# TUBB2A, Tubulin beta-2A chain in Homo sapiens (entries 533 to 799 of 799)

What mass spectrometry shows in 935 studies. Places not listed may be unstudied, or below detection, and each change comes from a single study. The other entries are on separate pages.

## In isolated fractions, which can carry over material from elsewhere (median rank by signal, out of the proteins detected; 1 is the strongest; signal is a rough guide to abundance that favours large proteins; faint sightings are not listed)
- prefrontal cortex, extracellular vesicles: no. 6 of 820 (1 study)
- frontal cortex, high-speed pellet: no. 7 of 1100 (1 study)
- cerebral organoids, extracellular vesicles: no. 8 of 1300 (1 study)
- frontal cortex, extracellular matrix: no. 7 of 900 (1 study)
- caudate nucleus, extracellular vesicles: no. 8 of 840 (1 study)
- brain, extracellular matrix: no. 10 of 1200 (1 study)
- middle frontal gyrus, membranes: no. 12 of 1700 (1 study)
- iPSC-derived motor neurons, synaptosomes: no. 19 of 3300 (1 study)
- parietal cortex, extracellular matrix: no. 10 of 590 (1 study)
- subventricular zone, extracellular matrix: no. 11 of 700 (1 study)
- NCCIT cells, membranes: no. 25 of 3400 (1 study)
- HD-MB03 cells, nucleus: no. 23 of 2200 (1 study)
- virions (Zaire ebolavirus with Homo sapiens): no. 29 of 3300 (1 study)
- H69AR cells, membranes: no. 17 of 830 (1 study)
- BJ fibroblasts, protein aggregates: no. 32 of 1500 (1 study)
- cerebral cortex, insoluble fraction: no. 29 of 1200 (1 study)
- HEK293F cells, cytoplasm: no. 69 of 5700 (1 study)
- frontal cortex, aggregate-depleted supernatant: no. 41 of 1500 (1 study)
- substantia nigra pars compacta, neuromelanin granules: no. 37 of 1200 (1 study)
- Jurkat cells, extracellular vesicles: no. 45 of 1600 (1 study)
- frontal cortex, sarkosyl-insoluble fraction: no. 44 of 1400 (2 studies, 9 to 78)
- brain, total lysate: no. 38 of 1100 (1 study)
- hippocampus, extracellular matrix: no. 28 of 500 (1 study)
- HPDE6-C7 cells, cell-derived extracellular matrix: no. 31 of 570 (1 study)
- T cells, extracellular vesicles: no. 32 of 560 (1 study)
- HEK293T cells, microsomes: no. 110 of 6400 (1 study)
- Expi293F cells, extracellular vesicles: no. 82 of 2900 (1 study)
- K562 cells, lysosomal insoluble fraction: no. 95 of 3600 (1 study)
- liver, RIPA-insoluble fraction: no. 68 of 1600 (1 study)
- brain tumor, extracellular matrix: no. 35 of 340 (1 study)
- AC16 cells, extracellular vesicles: no. 86 of 2000 (1 study)
- cerebral cortex, microvessels: no. 180 of 6100 (1 study)
- bronchial epithelial cells, mucus: no. 150 of 4000 (1 study)
- kidney organoids, extracellular matrix: no. 160 of 3500 (1 study)
- prefrontal cortex, extracellular matrix: no. 52 of 350 (1 study)
- spinal cord, insoluble fraction: no. 75 of 690 (1 study)
- skin, amyloid fibril extract: no. 120 of 1900 (1 study)
- nasal epithelial cells, mucus: no. 180 of 4000 (1 study)
- MRC-5 cells, membranes: no. 120 of 1800 (2 studies, 39 to 210)
- salivary pellicle, pellicle: no. 62 of 450 (1 study)
- lung scaffold, decellularized extracellular matrix: no. 65 of 480 (1 study)
- MIA PaCa-2 cells, soluble fraction: no. 150 of 2000 (1 study)
- HBEC34-KT cells, culture medium: no. 240 of 5000 (1 study)
- MT-2 cells, extracellular vesicles (Homo sapiens with human T-lymphotropic virus 1): no. 98 of 570 (1 study)
- cerebellum, extracellular matrix: no. 85 of 390 (1 study)
- engineered vascular tissue, ECM-enriched extract (guanidine): no. 390 of 7800 (1 study)
- trophectoderm stem cells, nanovesicles: no. 200 of 2100 (1 study)
- MIA PaCa-2 cells, cell surface: no. 190 of 1300 (1 study)
- MIA PaCa-2 cells, culture medium: no. 270 of 2600 (2 studies, 110 to 420)
- spinal microtissues, culture medium: no. 150 of 830 (1 study)
- MT-2 cells, culture medium (Homo sapiens with human T-lymphotropic virus 1): no. 160 of 830 (1 study)
- myoblasts, membranes: no. 310 of 3000 (1 study)
- cingulate gyrus, sarkosyl-insoluble fraction: no. 190 of 1100 (1 study)
- brain, sarkosyl-insoluble fraction: no. 290 of 2500 (1 study)
- K562 cells, lysosomes: no. 360 of 3700 (1 study)
- rhabdomyosarcoma cells, membranes: no. 400 of 4500 (1 study)
- engineered vascular tissue, soluble extract: no. 540 of 8100 (1 study)
- fibroblasts, cytosol (Homo sapiens with Murine respirovirus): no. 470 of 5900 (1 study)
- Brodmann area 39 cortex, sarkosyl-insoluble fraction: no. 220 of 1200 (1 study)
- C91/PL cells, virions (Homo sapiens with Human T-lymphotropic virus 1): no. 290 of 2100 (1 study)
- virions (Human betaherpesvirus 5 with Homo sapiens): no. 310 of 2300 (2 studies, 91 to 540)
- iPSC-derived astrocytes, culture medium: no. 380 of 3100 (1 study)
- fibroblasts, cytosol: no. 560 of 6100 (1 study)
- kidney tubulointerstitium, extracellular matrix-enriched fraction: no. 290 of 1500 (1 study)
- fetal cortex cerebroids, cellular CHAPS-soluble fraction: no. 400 of 2700 (1 study)
- MRC-5 cells, extracellular vesicles: no. 220 of 830 (1 study)
- H522 cells, culture medium: no. 280 of 1300 (1 study)
- NCI-H2081 cells, culture medium: no. 300 of 1400 (1 study)
- fibroblasts, mitochondria-enriched membranes: no. 460 of 3100 (1 study)
- AGS cells, extracellular vesicles (Homo sapiens with Helicobacter pylori): no. 340 of 1600 (1 study)
- glomerulus, extracellular matrix-enriched fraction: no. 280 of 1100 (1 study)
- IMR-90 cells, insoluble fraction: no. 760 of 7300 (1 study)
- MDA-MB-231 cells, cytosol: no. 670 of 4200 (1 study)
- HCC4018 cells, culture medium: no. 400 of 1500 (1 study)
- liver, RIPA-soluble fraction: no. 500 of 2200 (1 study)
- AGS cells, extracellular vesicles: no. 410 of 1400 (1 study)
- Man-13 embryonic stem cells, culture medium: no. 520 of 2300 (1 study)
- seminal plasma, extracellular vesicles: no. 570 of 2200 (1 study)
- angular gyrus, Sarkosyl-soluble fraction: no. 790 of 4000 (1 study)
- fetal cortex cerebroids, insoluble extracellular matrix fraction: no. 650 of 2500 (1 study)
- pancreatic cancer cell lines, cell surface: no. 780 of 3600 (1 study)
- MDA-MB-231 cells, nucleus: no. 940 of 4600 (1 study)
- retina, lysis buffer extract: no. 950 of 4400 (1 study)
- glioblastoma cells, mitochondria-associated membranes: no. 1200 of 7500 (1 study)
- neuroblastoma xenograft, plasma membrane: no. 1000 of 4400 (1 study)
- HEK293 cells, polysome fractions 9-10: no. 840 of 2900 (1 study)
- hippocampus, RIPA buffer extract: no. 1100 of 4200 (1 study)
- hippocampus, lysis buffer extract: no. 1100 of 4300 (1 study)
- angular gyrus, sarkosyl-insoluble fraction: no. 2000 of 7500 (1 study)

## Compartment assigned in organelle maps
- cytosol: U2OS cells, HFFF2 cells, HEK293 cells, SGBS adipocytes, SGBS preadipocytes, iPSC-CMs, CFBE41o- cells, A549 cells
- cytoplasm: MRC-5 cells, fibroblasts

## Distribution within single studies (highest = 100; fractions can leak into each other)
- HCC1187 cells 100, BT-549 cells 52, HCC70 cells 42, HCC1954 cells 40, down to LCC2 cells 16
- MDA-MB-157 cells 100, HCC38 cells 43, SUM149PT cells 42, HCC1419 cells 38, down to T47D cells 13
- cortical neurons 100, neural progenitor cells 66, induced pluripotent stem cells 16
- embryoid bodies 100, induced pluripotent stem cells 56, foreskin fibroblasts 46
- embryonic stem cells 100, embryoid bodies 54, foreskin fibroblasts 45
- G-361 cells 100, RPMI-7951 cells 90, SK-MEL-1 cells 79, SH-4 cells 71, down to A375 cells 43
- CCRF-SB cells 100, MN-60 cells 89, ALL-PO cells 79, NALM-6 cells 55, down to LC4-1 cells 8
- spinal cord 100, subplate 90, cerebellar cortex 56, cerebral cortex 41, down to dorsal subventricular zone 27
- fractions of trophectoderm stem cells: nanovesicles 100, whole 36, extracellular vesicles 17
- U2OS cells 100, RPE1 cells 84, HEK293T cells 63, HCT116 cells 55
- astrocytes 100, GIN28 cells 44, GIN31 cells 40, GIN8 cells 32
- astrocytes membranes 100, GIN28 cells membranes 53, GIN31 cells membranes 50, GIN8 cells membranes 47
- fractions of neural stem cells: cytosol 100, whole 75, nucleus 26
- K562 cells 100, MOLM-16 cells 66, NOMO-1 cells 31
- BT-549 cells 100, MDA-MB-231 cells 55, MCF10A cells 21
- fractions of MDA-MB-231 cells: small extracellular vesicles 100, motile vesicles 39, blebbisomes 31, large extracellular vesicles 19

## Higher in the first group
- 22Rv1 prostate cancer cells vs benign RWPE-1 cells, both in MEM — human 22Rv1 prostate cancer cells vs human RWPE-1 benign prostate epithelial cells — 1.7x (n=3)
- CR-1-31-B (10 nM, 36 h) vs DMSO — human A375 melanoma cells — 2.8x (n=4)
- CR-1-31-B (10 nM, 36 h) vs DMSO — BRAF-inhibitor-resistant human A375R melanoma cells selected with PLX4032 — 2.5x (n=4)
- EBV infection (4 days) vs uninfected — primary B cells isolated from human peripheral blood and cultured — 2x (n=3)
- EBV infection (7 days) vs uninfected — primary B cells isolated from human peripheral blood and cultured — 2.3x (n=3)
- EBV infection (14 days) vs uninfected — primary B cells isolated from human peripheral blood and cultured — 2.2x (n=3)
- EBV infection (28 days) vs uninfected — primary B cells isolated from human peripheral blood and cultured — 2.3x (n=3)
- ML-792 (SUMOi) vs DMSO, 24 h after induction — chromatin fraction of human BLaER1 cells — 1.8x (n=3)
- prototypic OROV BeAn infection vs mock — brain organoids derived from human induced pluripotent stem cells — 1.5x (n=3)
- BT-549 triple-negative breast cancer cells vs non-tumorigenic MCF-10A cells — human BT-549 breast cancer cells vs human MCF-10A breast epithelial cells — 4.6x (n=9)
- SARS-CoV-2 infection (24 h) vs mock — human Calu-3 cells — 1.4x (n=3)
- day 43 vs day 0 of differentiation — human cerebral organoids derived from stem cells — 1.8x (n=4)
- day 70 vs day 0 of differentiation — human cerebral organoids derived from stem cells — 2.8x (n=4)
- day 120 vs day 0 of differentiation — human cerebral organoids derived from stem cells — 3x (n=4)
- subarachnoid hemorrhage vs control — cerebrospinal fluid from human patients — 1.8x (n=4)
- Toxoplasma gondii infection vs uninfected — cultured human cells — 1.7x (n=6)
- embryoid bodies vs iPSCs — embryoid bodies differentiated from human hi12 iPSCs vs human hi12 induced pluripotent stem cells — 1.7x (n=3)
- toxic epidermal necrolysis vs healthy skin — pan-cytokeratin-positive keratinocytes laser-microdissected from FFPE skin biopsies of people — 2x (n=5)
- gefitinib-resistant HCC827/GR vs parental HCC827 — human HCC827 lung adenocarcinoma cells — 5x (n=3)
- 14 days on 2D polystyrene vs day 0 — CD34-positive hematopoietic stem cells from mobilized peripheral blood of healthy donors, expanded in vitro — 7x (n=4)
- 14 days on 3D PDMS scaffolds vs day 0 — CD34-positive hematopoietic stem cells from mobilized peripheral blood of healthy donors, expanded in vitro — 7x (n=4)
- HNF4A DNA-binding domain deletion vs wild type, at day 9 — hepatic progenitor cells (day 9 of differentiation) derived from human embryonic stem cells — 2.1x (n=4)
- miR-940 overexpression vs control pre-miR transfection — human HT-1080 fibrosarcoma cells — 1.6x (n=4)
- Ngn2-induced neurons (18 days) vs hiPSCs — human hiPSC-derived Ngn2-induced neurons vs human hiPSCs — 3.4x (n=2)
- FAM134A/C double knockout vs wild type — day-12 induced neurons derived from human H9 embryonic stem cells — 1.3x (n=3)
- FAM134A/B/C triple knockout vs wild type — day-12 induced neurons derived from human H9 embryonic stem cells — 1.5x (n=3)
- FAM134A/B/C and TEX264 quadruple knockout vs wild type — day-12 induced neurons derived from human H9 embryonic stem cells — 1.3x (n=3)
- FAM134A/B/C, TEX264 and CCPG1 quintuple knockout vs wild type — day-12 induced neurons derived from human H9 embryonic stem cells — 1.9x (n=3); this study has 2 more such comparisons
- day 7 of neuronal induction vs undifferentiated iPSCs — human iPSC-derived cells carrying doxycycline-inducible NGN2, cultured feeder-free — 4.8x (n=3)
- day 14 of neuronal induction vs undifferentiated iPSCs — human iPSC-derived cells carrying doxycycline-inducible NGN2, cultured feeder-free — 5.2x (n=3)
- day 7 of neuronal differentiation vs undifferentiated iPSCs — human KOLF2.1J iPSCs differentiated into neurons in culture — 4.2x (n=5)
- day 10 of neuronal differentiation vs undifferentiated iPSCs — human KOLF2.1J iPSCs differentiated into neurons in culture — 7.9x (n=5)
- day 14 of neuronal differentiation vs undifferentiated iPSCs — human KOLF2.1J iPSCs differentiated into neurons in culture — 13x (n=5)
- day 21 of neuronal differentiation vs undifferentiated iPSCs — human KOLF2.1J iPSCs differentiated into neurons in culture — 14x (n=5)
- day 28 of neuronal differentiation vs undifferentiated iPSCs — human KOLF2.1J iPSCs differentiated into neurons in culture — 19x (n=5)
- day 4 of differentiation vs day 0 iPSCs — human Ff-I01 iPSCs differentiated into hepatocyte-like cells in 2D culture — 3.8x (n=2)
- day 7 of differentiation vs day 0 iPSCs — human Ff-I01 iPSCs differentiated into hepatocyte-like cells in 2D culture — 2.2x (n=3)
- day 9 of differentiation vs day 0 iPSCs — human Ff-I01 iPSCs differentiated into hepatocyte-like cells in 2D culture — 2.1x (n=3)
- apical-out suspension culture vs Matrigel culture, both in differentiation medium for 6 days — human jejunal enteroids derived from adult stem cells — 2.1x (n=4)
- PMA vs untreated, in SNORD127-inactivated cells — human K562 cells with SNORD127 gene inactivated — 1.5x (n=3)
- LIN28A overexpression vs empty vector — human K562 cells stably transduced with a lentiviral vector — 1.4x (n=3)
- day 15 of differentiation vs day 0, wild type — human LUHMES cells differentiated towards neurons in culture — 15x (n=3)
- idiopathic pulmonary fibrosis vs control — lung tissue biopsies from adult patients — 1.6x (n=11)
- TGF-β1 (10 days) vs untreated — human MCF10A cells — 2.3x (n=2)
- palbociclib (7 days) vs DMSO, in serum-containing medium — human MDA-MB-231 breast cancer cells — 1.5x (n=2)
- palbociclib (7 days) vs DMSO, serum-free medium for the last 24 h — human MDA-MB-231 breast cancer cells — 1.6x (n=3)
- actinomycin D (18 h) vs untreated — human MDA-MB-231 breast cancer cells — 1.7x (n=5)
- MDA-MB-231 triple-negative breast cancer cells vs non-tumorigenic MCF-10A cells — human MDA-MB-231 breast cancer cells vs human MCF-10A breast epithelial cells — 2.6x (n=9)
- differentiation time point 10 vs time point 1 — human iPSC-derived patterned motor neurons — 3.2x (n=2)
- IGF1 supplementation vs none, day 9 of differentiation — primary human myotubes differentiated in culture from skeletal muscle myoblasts in serum-free medium — 1.6x (n=4)
- day 10 vs day 1 of differentiation, with IGF1 — primary human myotubes differentiated in culture from skeletal muscle myoblasts in serum-free medium — 1.7x (n=4)
- neural progenitor cells vs pluripotent stem cells — neural progenitor cells differentiated from human induced pluripotent stem cells vs human induced pluripotent stem cells — 4.2x (n=6)
- DOT1L inhibitor vs DMSO — human OCI-Ly8 diffuse large B cell lymphoma cells — 1.7x (n=4)
- DOT1L inhibitor plus EZH2 inhibitor vs DMSO — human OCI-Ly8 diffuse large B cell lymphoma cells — 2x (n=4)
- sotorasib (5 days) vs DMSO — human pancreatic ductal adenocarcinoma cells — 1.7x (n=3)
- SHP099 vs DMSO — conditioned medium of human pancreatic stellate cells — 2x (n=3)
- cisplatin-induced drug-resistant cells vs parental — single human PC3 prostate cancer cells — 5.3x (n=72)
- signet ring carcinoma cells vs non-cancerous epithelial cells — laser-microdissected cells from formalin-fixed prostate tissue of a patient with signet ring cell carcinoma — 1.6x (n=3)
- STAU1 knockdown vs control — human RD embryonal rhabdomyosarcoma cells — 1.6x (n=3)
- day 8 vs day 0 of neuronal induction, 2D culture — human ReNcell neural stem cells differentiated into neurons — 2.3x (n=2)
- day 18 vs day 0 of neuronal induction, 2D culture — human ReNcell neural stem cells differentiated into neurons — 2.4x (n=2)
- day 3 vs day 0 of neuronal induction, 3D culture — human ReNcell neural stem cells differentiated into neurons — 1.4x (n=2)
- day 8 vs day 0 of neuronal induction, 3D culture — human ReNcell neural stem cells differentiated into neurons — 1.8x (n=2)
- day 18 vs day 0 of neuronal induction, 3D culture — human ReNcell neural stem cells differentiated into neurons — 1.7x (n=2)
- palbociclib 6 days vs 2 days — human RPE1 cells arrested in G1 with palbociclib — 1.6x (n=3)
- retinoic acid (7 days) vs vehicle — human SH-SY5Y neuroblastoma cells — 2.1x (n=3)
- differentiated vs undifferentiated, wild type — human SH-SY5Y neuroblastoma cells — 3.5x (n=3)
- FT671 vs DMSO, undifferentiated — human SH-SY5Y neuroblastoma cells — 1.6x (n=3)
- 500 nM decitabine vs untreated — human SKOV3-IP1 ovarian cancer cells — 3.4x (n=3)
- MZ1-resistant vs parental — human SUM159 breast cancer cells — 2x (n=4)
- acidic pH 6.4 vs pH 7.4, both in hypoxia — human SW1222 colorectal cancer cells — 1.6x (n=3)
- BAP1 overexpression vs control, after syncytiotrophoblast differentiation — syncytiotrophoblasts differentiated in culture from human trophoblast stem cells — 2.4x (n=3)
- temozolomide for 6 days vs untreated — human U251 glioblastoma cells under continuous temozolomide treatment — 1.5x (n=5)

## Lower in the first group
- Alzheimer's disease vs age-matched controls — angular gyrus of human brain, sarkosyl-insoluble fraction — 1.8x (n=44)
- differentiated cells vs stem cells — differentiated epithelial cells of human colon organoids grown in vitro vs stem cells of human colon organoids grown in vitro — 2.3x (n=3)
- colorectal adenocarcinoma vs matched benign colonic mucosa — colorectal adenocarcinoma tissue of colorectal cancer patients vs colonic mucosa of colorectal cancer patients — 1.6x (n=15)
- FBL knockdown vs scrambled control, 96 h — cultured human cells — 1.4x (n=3)
- STM METTL3 inhibitor vs DMSO — cultured human cells — 1.4x (n=4)
- 14 days of differentiation (PBS) vs undifferentiated — human neural stem cells differentiated in culture for 14 days vs human neural stem cells in culture — 5x (n=3)
- embryoid body differentiation vs undifferentiated stem cells — embryoid bodies differentiated from human HS980 embryonic stem cells vs human HS980 embryonic stem cells — 1.9x (n=3)
- active eosinophilic esophagitis vs controls without active disease — esophageal biopsies from people — 2.6x (n=15)
- neoplastic parenchyma vs histologically healthy acinar parenchyma — microdissected parenchymal regions of pancreas from pancreatic ductal adenocarcinoma patients — 1.5x (n=9)
- MRPS27 knockout vs wild type — human HEK293 cells — 1.6x (n=4)
- day 12 of HC3X differentiation vs day 0 undifferentiated — human induced pluripotent stem cells undergoing hepatogenic differentiation — 1.8x (n=4)
- day 20 of HC3X differentiation vs day 0 undifferentiated — human induced pluripotent stem cells undergoing hepatogenic differentiation — 2.4x (n=4)
- HCMV infection (72 h) vs mock, in wild-type cells — human HFF-1 foreskin fibroblasts — 1.6x (n=4)
- poliovirus (4 h) vs mock — polysomes isolated from human Huh7 cells — quantified only in Mock (n=3)
- iPSC 201B7 vs parental dermal fibroblasts — human induced pluripotent stem cells 201B7 vs human dermal fibroblasts HDF1388 in culture — 2x (n=3)
- day 60 vs day 5 of maturation, wild type — human iPSC-derived cardiomyocytes — 1.8x (n=3)
- day 3 of neuronal differentiation vs undifferentiated iPSCs — human KOLF2.1J iPSCs differentiated into neurons in culture — 1.6x (n=5)
- day 13 of differentiation vs day 0 iPSCs — human Ff-I01 iPSCs differentiated into hepatocyte-like cells in 2D culture — 1.5x (n=3)
- day 17 of differentiation vs day 0 iPSCs — human Ff-I01 iPSCs differentiated into hepatocyte-like cells in 2D culture — 2.4x (n=2)
- TGF-β1 (72 h) vs untreated — culture medium of human kidney PDGFRβ+ mesenchymal cells — 1.4x (n=3)
- severe alcohol-related hepatitis vs healthy liver — RIPA-insoluble protein fraction of human liver tissue — 1.5x (n=11)
- severe alcohol-related hepatitis vs alcohol-related cirrhosis — RIPA-insoluble protein fraction of human liver tissue — 1.8x (n=11)
- LNCaP prostate cancer cells vs benign RWPE-1 cells, both in MEM — human LNCaP prostate cancer cells vs human RWPE-1 benign prostate epithelial cells — 1.9x (n=3)
- tamoxifen-resistant (TAMR) vs parental, both serum-starved and unstimulated — human MCF7 breast cancer cells — 2.1x (n=3)
- tamoxifen-resistant (TAMR) cells with 4-hydroxytamoxifen vs parental cells in normal medium — human MCF7 breast cancer cells — 3.5x (n=3)
- day 59 duct-like organoids vs day 13 pancreatic progenitors — pancreatic cells differentiated in vitro from human embryonic stem cell line HUES8 — 2.4x (n=3)
- 5 uM brequinar (24 h) vs DMSO — human PaTu-8902 pancreatic cancer cells — 1.7x (n=3)
- 500 nM brequinar (7 days) vs DMSO — human PaTu-8902 pancreatic cancer cells — 2x (n=3)
- 5 uM brequinar (7 days) vs DMSO — human PaTu-8902 pancreatic cancer cells — 2.2x (n=3)
- fragile X syndrome vs control — neurons differentiated from human pluripotent stem cells — 1.7x (n=4)
- SW620 vs SW480 cells — human SW620 colorectal adenocarcinoma cells vs human SW480 colorectal adenocarcinoma cells — 2.3x (n=3)
- SW620 (lymph node metastasis-derived) vs SW480 (primary tumour-derived) — single-cell-derived spheroids of human SW620 colorectal cancer cells vs single-cell-derived spheroids of human SW480 colorectal cancer cells — 2.4x (n=11)

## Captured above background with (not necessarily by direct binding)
- GFP-ERCC1 pull-down vs GFP alone, untreated — anti-GFP pull-downs from human ERCC1-deficient cells expressing GFP constructs — 2.1x (n=4)
- GFP-ERCC1 R156W pull-down vs GFP alone, untreated — anti-GFP pull-downs from human ERCC1-deficient cells expressing GFP constructs — 6.2x (n=4)
- GFP-ERCC1 R156W pull-down vs GFP alone, after UV — anti-GFP pull-downs from human ERCC1-deficient cells expressing GFP constructs — 7.9x (n=4)
- biotin vs no biotin in MyrPalm-BirA* cells — streptavidin pull-downs from human cells expressing MyrPalm-BirA* — quantified only in MyrPalm plus biotin (n=4)
- wild-type iRhom2-3xHA pull-down vs GFP control — anti-HA immunoprecipitates from human HEK293 cells stably expressing GFP or HA-tagged mouse iRhom2 — 2.6x (n=3)
- FNIP2 pull-down vs empty vector — affinity pull-downs from human HEK293 cells — quantified only in FNIP2 bait (n=3)
- TurboID-TTC5 pull-down vs untagged cells, both DMSO — streptavidin pull-downs of biotinylated proteins from human Flp-In T-REx HEK293 cells — 2.2x (n=2)
- GFP-MGF360-21R pull-down vs GFP alone — anti-GFP pull-downs from human HEK293 cells infected with ASFV — 2.9x (n=3)
- full-length MAGOH pull-down vs anti-FLAG control — anti-FLAG pull-downs from human HEK-293 cells — 3.2x (n=3)
- MAGOH-Δ37 pull-down vs anti-FLAG control — anti-FLAG pull-downs from human HEK-293 cells — 3.6x (n=3)
- wild-type PKA C alpha pull-down vs negative control — anti-FLAG pull-downs from human HEK293 cells — 5.5x (n=2)
- anti-CCT3 IP vs mock IgG IP, cytoplasmic fraction — pull-downs from the cytoplasmic fraction of DSP-crosslinked human HEK293-F cells — 2.5x (n=4)
- TwinStrep-AMPK alpha1 pull-down vs vector control pull-down — Strep affinity pull-downs from human HEK293T cells — 3.8x (n=3)
- anti-FLAG pull-down of cytoplasmic (NES) 3xFLAG-RIPK2 vs IgG control pull-down — immunoprecipitates from RIPK2-knockout human HEK293T cells transfected with RIPK2 constructs — quantified only in NES RIPK2-FLAG (n=4)
- GFP-TRIB2 pull-down vs GFP alone — anti-GFP pull-downs from human HEK293T cells transiently expressing GFP-fusion proteins — 11x (n=3)
- FAM134C homodimer pull-down vs Venus fragments alone — anti-GFP pull-downs from human HEK293T cells transiently expressing split-Venus fragments — 3.4x (n=3)
- NLRP1-FLAG pull-down vs GFP-FLAG pull-down — anti-FLAG pull-downs from human HEK293T cells expressing NLRP1-FLAG vs anti-FLAG pull-downs from human HEK293T cells expressing GFP-FLAG — 3.4x
- FLAG-SpCas9 EAAE mutant pull-down vs FLAG empty vector — anti-FLAG pull-downs from human HEK293T cells — 5.6x (n=2)
- AKAP2 pull-down vs empty vector pull-down — Strep-Tactin pull-downs from human HEK293T cells — 2.7x (n=3)
- TOMM22-FLAG pull-down vs empty vector pull-down — anti-FLAG pull-downs from mitochondria of human HEK293T cells — 3.1x (n=4)
- FLAG-GAPDH pull-down vs FLAG-GFP alone, both with conjugation-defective ISG15-AA — anti-FLAG pull-downs from human HEK293T cells co-expressing the ISG15 conjugation enzymes E1, E2 and E3 — 2.6x (n=3)
- ATG7(2) pull-down vs empty vector pull-down — anti-FLAG pull-downs from human Huh7 cells — 3.9x (n=3)
- ATG7(2) pull-down vs uninduced control pull-down — anti-FLAG pull-downs from human Huh7 cells — 3x (n=3)
- hydroxylamine-treated vs no-hydroxylamine control, oleic acid-treated cells — acyl-biotin exchange pull-downs from human umbilical vein endothelial cells (HUVEC) — quantified only in OA +HA (n=2)
- STAT1-TurboID vs TurboID-GFP, both with IFN-α2 for 20 min — streptavidin pull-downs of biotinylated proteins from human MRC-5/hTERT lung fibroblasts expressing TurboID fusions — 2.1x (n=3)
- STAT1-TurboID vs TurboID-GFP, both with IFN-α2 for 120 min — streptavidin pull-downs of biotinylated proteins from human MRC-5/hTERT lung fibroblasts expressing TurboID fusions — 2.2x (n=3)
- mouse anti-ITM2B pull-down vs mouse IgG control — anti-ITM2B immunoprecipitates from post-mortem human retina — 2.6x (n=3, technical repeats)
- GFP-VPS4a pull-down vs GFP control pull-down — anti-GFP pull-downs from human U2OS cells — 3.9x (n=3)

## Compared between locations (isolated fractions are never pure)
- immune-enriched vs tumor-enriched cellular neighborhood — archival FFPE triple-negative breast cancer tissue, laser-microdissected cellular neighborhoods — 2.4x higher (n=4)
- membrane/organelle fraction vs cytosol, resting cells — Homo sapiens CD4+ T cells — 3.8x lower (n=3)
- artery vs adjacent parenchyma, non-demented control — Homo sapiens — 3.5x lower (n=4)
- isolated cerebral vessels vs bulk cortical tissue — cortical brain tissue of healthy adult humans — 7.2x lower (n=4)
- DCX-YFP high vs DCX-YFP negative cells, time point 1 — FACS-sorted cells from human cerebral organoids carrying a DCX-YFP reporter — 4.1x higher (n=3)
- DCX-YFP positive vs negative cells, time point 2 — FACS-sorted cells from human cerebral organoids carrying a DCX-YFP reporter — 3.4x higher (n=3)
- DCX-YFP positive vs negative cells, time point 3 — FACS-sorted cells from human cerebral organoids carrying a DCX-YFP reporter — 3.7x higher (n=3)
- nucleus vs cytoplasm in mock-infected cells — Homo sapiens cultured cells — 23x lower (n=4)
- fibroblastic foci vs IPF alveoli — laser-capture microdissected formalin-fixed lung tissue from humans — 1.6x higher (n=12)
- foreskin fibroblasts vs H9 embryonic stem cells — Homo sapiens — 1.6x lower (n=3)
- foreskin fibroblasts vs HS980 embryonic stem cells — Homo sapiens — 2.2x lower (n=3)
- red HAVOC partition vs bulk section — FFPE IDH-wild-type glioblastoma tissue sections — 1.8x lower (n=3)
- HBMEC/ciB vs hCMEC/D3 plasma membrane — Homo sapiens plasma membrane — 1.9x higher (n=3)
- nuclear fraction vs cytoplasmic fraction — Homo sapiens HEK293F cells — 21x lower (n=4)
- HT-29 cells vs iPSCs — Homo sapiens — 6.7x lower (n=3)
- neurites vs somata, wild-type ZNF804A — Homo sapiens iPSC-derived cortical neurons — 1.8x higher (n=5)
- CD44-negative GLAST-negative oligodendrocyte-like cells vs CD44-positive GLAST-positive astrocyte-like cells — sorted cells of the IDH1-mutant astrocytoma-derived line LGG275 after growth factor withdrawal — 1.6x lower (n=3)
- MCF-7 vs HEK293 cells — Homo sapiens — 10x lower (n=3)
- MoVes vs small EVs — extracellular vesicles from human MDA-MB-231 breast cancer cells — 2.3x lower (n=3)
- nucleus vs whole cell input — human neural stem cells — 2.3x lower (n=4)
- nucleus vs cytosol — human neural stem cells — 3.4x lower (n=4)
- ductal organoids vs exocrine tissue — Homo sapiens — quantified only in Ductal organoids (n=2)
- stroma vs tumor epithelium — Homo sapiens — 1.7x higher (n=15)
- PC3 vs 22RV1 cells, both vehicle controls in full medium — Homo sapiens — 1.9x lower (n=2)
- RKO cells vs iPSCs — Homo sapiens — 6.1x lower (n=3)
- extracellular vesicles vs whole cell lysate — Homo sapiens trophectoderm stem cells — 1.7x lower (n=6)

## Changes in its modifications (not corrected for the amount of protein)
- S172 phosphorylation (Q13885): copanlisib plus subasumstat (24 h) vs vehicle control (24 h) — human pancreatic ductal adenocarcinoma cells — 1.7x higher (n=3)